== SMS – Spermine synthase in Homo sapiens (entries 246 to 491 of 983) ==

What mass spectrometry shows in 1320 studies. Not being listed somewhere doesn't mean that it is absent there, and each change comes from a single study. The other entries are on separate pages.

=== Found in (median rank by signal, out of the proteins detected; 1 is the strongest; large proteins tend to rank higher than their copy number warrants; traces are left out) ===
• midbrain organoids [no. 940 of 4400 (2 studies, 650 to 1200)]
• aortic endothelial cells [no. 1100 of 6100 (2 studies, 1100 to 1200)]
• RS4;11 cells [no. 1100 of 5800 (1 study)]
• PL-21 cells [no. 1100 of 5700 (1 study)]
• low-grade serous ovarian carcinoma cell lines [no. 1100 of 5500 (1 study)]
• HCT116 cells [no. 1000 of 5100 (34 studies, middle half 790 to 1300)]
• kidney organoids [no. 850 of 3500 (1 study)]
• Patu-T cells [no. 760 of 2800 (1 study)]
• SW1463 cells [no. 1300 of 8600 (1 study)]
• AC16 cells [no. 1200 of 6500 (2 studies, 680 to 1600)]
• SEM cells [no. 1300 of 8100 (1 study)]
• KG-1 cells [no. 1100 of 6000 (1 study)]
• DAOY cells [no. 1100 of 5900 (2 studies, 780 to 1500)]
• HMy2.C1R cells [no. 1300 of 7700 (1 study)]
• SUIT-2.028 cells [no. 610 of 1700 (1 study)]
• AsPC-1 cells [no. 920 of 4000 (3 studies, 660 to 1300)]
• WI-38 cells [no. 740 of 2500 (1 study)]
• cancer cell lines [no. 1200 of 6900 (2 studies, 340 to 2100)]
• giant cell tumor of bone cells [no. 1200 of 7000 (1 study)]
• ovarian clear cell carcinoma cells [no. 1200 of 6100 (1 study)]
• cardiac organoids [no. 1100 of 5200 (2 studies, 1000 to 1100)]
• cerebellum [no. 900 of 3700 (5 studies, 780 to 2600)]
• AC16 cells (Homo sapiens with Severe acute respiratory syndrome coronavirus 2) [no. 980 of 4400 (1 study)]
• U2OS cells [no. 1000 of 5000 (19 studies, middle half 840 to 1500)]
• placenta [no. 580 of 1500 (2 studies, 570 to 590)]
• HEK293 Flp-In cells [no. 1400 of 8400 (1 study)]
• neuroblastoma cells [no. 770 of 2700 (2 studies, 750 to 790)]
• osteoblasts [no. 1300 of 7100 (1 study)]
• HEL cells [no. 1100 of 5500 (1 study)]
• Huh7 cells [no. 1200 of 7000 (12 studies, middle half 650 to 1700)]
• PSN1 cells [no. 1400 of 8900 (1 study)]
• endothelial colony forming cells [no. 1400 of 8300 (1 study)]
• cartilage chondrocytes [no. 830 of 3100 (1 study)]
• UT-7 cells [no. 1100 of 5900 (1 study)]
• SK-N-BE(2) cells [no. 1200 of 6600 (2 studies, 1000 to 1400)]
• iPSC-derived neuronal cells [no. 1300 of 7600 (1 study)]
• TIG-3 cells [no. 1200 of 6700 (1 study)]
• Jurkat cells [no. 1100 of 5600 (19 studies, middle half 1000 to 1300)]
• kidney cortex [no. 1000 of 4600 (2 studies, 960 to 1100)]
• NB4 cells [no. 1100 of 4900 (2 studies)]
• occipital cortex [no. 940 of 3800 (1 study)]
• A549 cells (Homo sapiens with Influenza A virus) [no. 1300 of 7100 (4 studies, 840 to 3000)]
• A549-ACE2 cells (Homo sapiens with Severe acute respiratory syndrome-related coronavirus) [no. 1200 of 5700 (1 study)]
• medulloblastoma tumor [no. 1400 of 8300 (1 study)]
• LUHMES cells [no. 1000 of 4700 (2 studies, 890 to 1200)]
• medulloblastoma [no. 1300 of 7700 (2 studies, 1300 to 1400)]
• melanoma [no. 1300 of 7300 (3 studies, 560 to 2600)]
• iPSC-derived cardiomyocytes [no. 1000 of 4600 (8 studies, middle half 660 to 1300)]
• A549-ACE2 cells [no. 1200 of 5700 (3 studies, 780 to 1500)]
• SF188 cells [no. 800 of 2800 (1 study)]
• SK-BR-3 cells [no. 1100 of 5600 (3 studies, 880 to 1500)]
• Huh7 cells (Homo sapiens with Poliovirus) [no. 650 of 1800 (1 study)]
• KM12C cells [no. 1300 of 6800 (1 study)]
• SUM159PT cells [no. 1100 of 5600 (4 studies, 1000 to 1200)]
• hESC-derived organoids [no. 1300 of 7200 (1 study)]
• bronchoalveolar lavage fluid [no. 880 of 3200 (2 studies, 840 to 920)]
• internal thoracic artery endothelial cells [no. 850 of 3000 (1 study)]
• ACHN cells [no. 910 of 3400 (1 study)]
• lentoid bodies [no. 1400 of 8700 (1 study)]
• macrophages [no. 940 of 3600 (2 studies, 700 to 1200)]
• SH-SY5Y cells [no. 1300 of 7300 (14 studies, middle half 770 to 2000)]
• MDA-MB-231-LM2 cells [no. 1200 of 5600 (1 study)]
• LGG275 astrocytoma cells [no. 1100 of 5300 (1 study)]
• HaCaT cells [no. 1100 of 4900 (6 studies, 840 to 2500)]
• HFFF-TERT fibroblasts (Homo sapiens with Human betaherpesvirus 5) [no. 1300 of 7000 (2 studies, 880 to 1700)]
• NT2 cells [no. 1200 of 6100 (2 studies, 710 to 1700)]
• myotubes [no. 930 of 3500 (2 studies, 760 to 1100)]
• glioblastoma stem cells [no. 860 of 2900 (2 studies, 230 to 1500)]
• lung microvascular endothelial cells [no. 1100 of 4600 (1 study)]
• trophectoderm-like cells [no. 1500 of 8600 (1 study)]
• dermal fibroblasts [no. 1200 of 5700 (9 studies, middle half 1100 to 1800)]
• HT-29 cells [no. 1400 of 7500 (5 studies, 750 to 1900)]
• HaCaT cells (Homo sapiens with Human alphaherpesvirus 1) [no. 1200 of 5800 (1 study)]
• MDA-MB-468 cells [no. 1200 of 5600 (5 studies, 640 to 1800)]
• OVSAHO cells [no. 1100 of 5000 (1 study)]
• bone marrow mesenchymal progenitor cells [no. 940 of 3500 (1 study)]
• induced neurons [no. 1300 of 6400 (5 studies, 880 to 3800)]
• LNCaP AI cells [no. 1300 of 6700 (1 study)]
• HEK293 cells [no. 1200 of 5900 (49 studies, middle half 910 to 1500)]
• SGBS preadipocytes [no. 820 of 2600 (1 study)]
• frontal lobe [no. 870 of 3000 (1 study)]
• intestinal organoid monolayers (Homo sapiens with microbial community) [no. 1300 of 6300 (1 study)]
• SK-N-BE(2)-C cells [no. 1100 of 4700 (1 study)]
• LS180 cells [no. 1700 of 11000 (1 study)]
• coronary artery endothelial cells [no. 1000 of 3900 (4 studies, 800 to 2800)]
• infrarenal aorta [no. 780 of 2300 (1 study)]
• HUVEC [no. 1300 of 6300 (6 studies, 750 to 2700)]
• Huh-7 Lunet cells [no. 840 of 2700 (1 study)]
• 2102Ep cells [no. 910 of 3200 (1 study)]
• H4 neuroglioma cells [no. 950 of 3500 (1 study)]
• pancreatic cancer cells [no. 1400 of 7000 (2 studies, 850 to 1900)]
• H460 cells [no. 1100 of 4800 (2 studies, 600 to 1600)]
• Ewing sarcoma xenograft tumors (Homo sapiens with Mus musculus) [no. 1200 of 5600 (1 study)]
• gastric cancer cell lines [no. 1400 of 7500 (1 study)]
• KBM-7 cells [no. 1400 of 7500 (1 study)]
• ovarian carcinoma [no. 1100 of 4400 (1 study)]
• kidney [no. 980 of 3600 (6 studies, 850 to 2200)]
• lymphoblastoid cells [no. 990 of 3600 (2 studies, 820 to 1200)]
• DKFZ-BT40 cells [no. 1200 of 5600 (1 study)]
• A1847 cells [no. 1100 of 4400 (1 study)]
• EGI-1 cells [no. 1300 of 5800 (1 study)]
• coronary artery smooth muscle cells [no. 990 of 3600 (2 studies, 920 to 1100)]
• prostate cancer cells [no. 1500 of 8400 (2 studies, 1300 to 1800)]
• aortic smooth muscle cells [no. 1200 of 5300 (1 study)]
• RMG-1 cells [no. 840 of 2500 (1 study)]
• monocyte-derived macrophages [no. 1100 of 4300 (9 studies, middle half 870 to 1400)]
• bone marrow mesenchymal stem cells [no. 1100 of 4000 (3 studies, 1000 to 1100)]
• MOLT-4 cells [no. 1300 of 5600 (2 studies, 1100 to 1400)]
• circulating osteoprogenitor cells [no. 900 of 2900 (1 study)]
• HL-60 cells [no. 1300 of 5500 (4 studies, 970 to 1600)]
• pancreatic neuroendocrine neoplasm [no. 1400 of 7000 (1 study)]
• maternal-fetal contact region [no. 590 of 1200 (1 study)]
• BT-20 cells [no. 1300 of 6000 (2 studies, 970 to 1700)]
• PC-3 cells [no. 1300 of 5800 (10 studies, middle half 1000 to 1500)]
• OMM2.3 cells [no. 980 of 3300 (1 study)]
• colon organoids [no. 980 of 3300 (3 studies, 820 to 1700)]
• SD-1 cells [no. 1300 of 5700 (1 study)]
• SUIT-2 cells [no. 820 of 2300 (2 studies, 600 to 1000)]
• Mono-Mac-6 cells [no. 1300 of 6000 (1 study)]
• ACH-3P cells [no. 870 of 2600 (1 study)]
• MKL-1 cells (Homo sapiens with Merkel cell polyomavirus) [no. 1100 of 3900 (1 study)]
• metastatic pancreatic ductal adenocarcinoma tumor [no. 1400 of 7000 (1 study)]
• gingival fibroblasts (Homo sapiens with Human alphaherpesvirus 1) [no. 1200 of 5200 (1 study)]
• OCI-Ly1 cells [no. 1500 of 7900 (1 study)]
• OE33 cells [no. 1200 of 4600 (2 studies, 660 to 1700)]
• Huh7 cells (Homo sapiens with Dengue virus) [no. 740 of 1800 (1 study)]
• adrenal gland [no. 1400 of 6300 (3 studies, 820 to 2200)]
• HBEC3-KT cells [no. 1200 of 4600 (1 study)]
• SiHa cells (Homo sapiens with Human papillomavirus type 16) [no. 1100 of 3900 (1 study)]
• KM12SM cells [no. 1400 of 6700 (1 study)]
• BJ-5ta cells [no. 1400 of 6400 (1 study)]
• SIG-M5 cells [no. 1300 of 5800 (1 study)]
• colorectal cancer organoids [no. 1400 of 6200 (3 studies, 1000 to 1600)]
• HPAF-II cells [no. 1100 of 3800 (2 studies, 1000 to 1100)]
• CD8+ T cells [no. 940 of 2900 (1 study)]
• Huh7 cells (Homo sapiens with SARS coronavirus) [no. 1400 of 6500 (1 study)]
• Flp-In 293 cells [no. 1500 of 7700 (1 study)]
• LS1034 cells [no. 1500 of 7900 (1 study)]
• right atrium [no. 1300 of 5200 (2 studies, 1100 to 1400)]
• iPSC-derived endothelial cells [no. 1400 of 6700 (1 study)]
• SCC61 cells [no. 1000 of 3300 (1 study)]
• HPB-ALL cells [no. 1000 of 3200 (1 study)]
• A549 cells (Homo sapiens with Human adenovirus C serotype 5) [no. 1300 of 5600 (1 study)]
• A549 cells (Homo sapiens with Severe acute respiratory syndrome coronavirus 2) [no. 1100 of 4100 (4 studies, 730 to 1500)]
• pericytes (Homo sapiens with Severe acute respiratory syndrome coronavirus 2) [no. 1400 of 6500 (1 study)]
• Capan-2 cells [no. 870 of 2400 (3 studies, 690 to 880)]
• differentiated neural progenitor cells [no. 1400 of 5900 (1 study)]
• IGROV1 cells [no. 1300 of 5200 (1 study)]
• pericytes (Homo sapiens with Human immunodeficiency virus 1 with Severe acute respiratory syndrome coronavirus 2) [no. 1400 of 6500 (1 study)]
• NLF cells [no. 1100 of 3600 (1 study)]
• blood [no. 1000 of 3400 (1 study)]
• bronchial epithelial cells [no. 1100 of 3700 (3 studies, 790 to 1500)]
• SQ20B cells [no. 1000 of 3200 (1 study)]
• HCC1937 cells [no. 1100 of 4100 (1 study)]
• KYSE-270 cells [no. 1600 of 8300 (1 study)]
• HPDE cells [no. 900 of 2500 (1 study)]
• cardiac microtissue [no. 1000 of 3300 (1 study)]
• keratinocytes [no. 1100 of 4100 (6 studies, 680 to 2000)]
• iPSC-derived retinal pigment epithelium [no. 1600 of 7600 (1 study)]
• MM6 cells [no. 1400 of 5900 (1 study)]
• KG-1a cells [no. 1400 of 6000 (1 study)]
• NCI-H838 cells [no. 1000 of 3100 (1 study)]
• LOUCY cells [no. 1100 of 3600 (1 study)]
• Kasumi-1 cells [no. 1200 of 4500 (3 studies, 400 to 1200)]
• urothelial cells [no. 1600 of 7500 (1 study)]
• MCF10A cells [no. 1200 of 4500 (10 studies, middle half 840 to 1300)]
• synovial fibroblasts [no. 1400 of 6000 (1 study)]
• urothelial tumoroids [no. 1100 of 3800 (1 study)]
• SKM-1 cells [no. 1400 of 6000 (1 study)]
• urothelial cells (Homo sapiens with BK polyomavirus) [no. 1600 of 7500 (1 study)]
• ABC-1 cells [no. 1000 of 3300 (1 study)]
• dorsolateral prefrontal cortex [no. 970 of 2800 (1 study)]
• MFM223 and MDA-MB-231 cells [no. 1500 of 6900 (1 study)]
• adipose-derived stem cells [no. 1000 of 3100 (1 study)]
• Huh7 xenograft tumor (Homo sapiens with Mus musculus) [no. 1200 of 4400 (1 study)]
• Caco-2 cells (Homo sapiens with Severe acute respiratory syndrome coronavirus 2) [no. 1300 of 5100 (4 studies, 860 to 2000)]
• diffuse intrinsic pontine glioma cells [no. 930 of 2600 (1 study)]
• EOL-1 cells [no. 1400 of 5900 (1 study)]
• iPSC-derived podocytes [no. 1100 of 3400 (1 study)]
• colon goblet cells [no. 1500 of 6800 (1 study)]
• HEL92.1.7 cells [no. 1400 of 5800 (1 study)]
• olfactory neuroepithelial cells [no. 1000 of 2900 (1 study)]
• HEK293T cells [no. 1400 of 5600 (40 studies, middle half 1100 to 1900)]
• BEAS-2B cells [no. 930 of 2500 (3 studies, 410 to 1200)]
• left atrium [no. 1400 of 5300 (1 study)]
• SU.86.86 cells [no. 1700 of 7900 (1 study)]
• MCF7-TR cells [no. 1000 of 3100 (1 study)]
• colon submucosa/wall [no. 1000 of 3000 (1 study)]
• CCRF-CEM cells [no. 1100 of 3600 (1 study)]
• ALL-SIL cells [no. 1100 of 3300 (1 study)]
• medulla oblongata [no. 1000 of 2900 (1 study)]
• LNCaP cells [no. 1500 of 6000 (7 studies, 1300 to 1700)]
• dentate gyrus [no. 1300 of 4900 (1 study)]
• SK-N-SH cells (Homo sapiens with West Nile virus) [no. 1100 of 3200 (1 study)]
• organotypic epidermis [no. 1500 of 6700 (1 study)]
• white matter [no. 1400 of 5200 (2 studies, 1300 to 1400)]
• transplanted colon organoids [no. 1300 of 4700 (1 study)]
• articular chondrocytes [no. 1600 of 7200 (1 study)]
• testis [no. 1400 of 5700 (1 study)]
• H1688 cells [no. 890 of 2200 (1 study)]
• synovial membrane [no. 1600 of 7000 (1 study)]
• A-498 cells [no. 1400 of 5300 (2 studies, 900 to 1900)]
• Tig120 fibroblasts [no. 1100 of 3500 (1 study)]
• BeWo b30 cells [no. 1200 of 4000 (1 study)]
• limbal epithelial stem cells [no. 1200 of 4100 (1 study)]
• TT cells [no. 1700 of 8100 (1 study)]
• THP-1 macrophages [no. 1300 of 4800 (8 studies, middle half 930 to 1900)]
• P12-ICHIKAWA cells [no. 1100 of 3300 (1 study)]
• LS174T cells [no. 1300 of 4700 (2 studies, 1200 to 1500)]
• mesenchymal stem cells [no. 1500 of 6300 (3 studies, 1000 to 1700)]
• DKFZ-BT66 cells [no. 1500 of 5700 (1 study)]
• OCI-AML2 cells [no. 1400 of 5200 (2 studies, 1200 to 1700)]
• A549-hACE2 cells [no. 1600 of 6700 (1 study)]
• blood platelets [no. 980 of 2600 (4 studies, 800 to 1100)]
• A549-hACE2 cells (Homo sapiens with Severe acute respiratory syndrome coronavirus 2) [no. 1600 of 6700 (1 study)]
• HPAC cells [no. 950 of 2400 (3 studies, 650 to 1000)]
• embryo [no. 670 of 1200 (1 study)]
• skin-derived mast cells [no. 1200 of 4100 (1 study)]
• breast tumor [no. 1300 of 4100 (7 studies, 930 to 2200)]
• dermal lymphatic endothelial cells [no. 1300 of 4600 (1 study)]
• RPMI-8226 cells [no. 1600 of 6200 (2 studies, 1300 to 1800)]
• HSB-2 cells [no. 1100 of 3300 (1 study)]
• patient-derived glioblastoma cells [no. 1300 of 4100 (1 study)]
• prefrontal cortex [no. 1400 of 5100 (2 studies, 1100 to 1700)]
• SUP-T1 cells [no. 1100 of 3100 (1 study)]
• differentiated SH-SY5Y cells [no. 720 of 1300 (1 study)]
• Huh1 cells [no. 1500 of 5900 (2 studies, 1400 to 1600)]
• mature monocyte-derived dendritic cells (Homo sapiens with human herpesvirus 1) [no. 1200 of 3800 (1 study)]
• D283 Med cells [no. 1900 of 9600 (1 study)]
• SK-N-SH cells (Homo sapiens with Japanese encephalitis virus) [no. 1100 of 3200 (1 study)]
• 143B cells [no. 1300 of 4500 (1 study)]
• amnion [no. 920 of 2100 (1 study)]
• teratoma [no. 1200 of 3400 (1 study)]
• fibroblasts [no. 1500 of 5700 (6 studies, 1200 to 2800)]
• 293T cells (Homo sapiens with Severe acute respiratory syndrome coronavirus 2) [no. 1700 of 7600 (1 study)]
• SK-N-BE(2) cells (Homo sapiens with Human alphaherpesvirus 3) [no. 1500 of 5600 (1 study)]
• embryoid bodies [no. 1700 of 7200 (1 study)]
• liver metastasis [no. 1700 of 7000 (1 study)]
• mature monocyte-derived dendritic cells [no. 1200 of 3800 (1 study)]
• pericytes [no. 1600 of 6500 (1 study)]
• DU145 cells [no. 1600 of 6200 (2 studies, 1500 to 1700)]
• Hs 766T cells [no. 990 of 2400 (2 studies, 810 to 1200)]
• MO3.13 cells [no. 870 of 1800 (4 studies, 590 to 1100)]
• patient-derived tumoroids [no. 1700 of 6600 (1 study)]
• JSQ-3 cells [no. 1200 of 3300 (1 study)]
• cultured cancer cells [no. 1900 of 8300 (1 study)]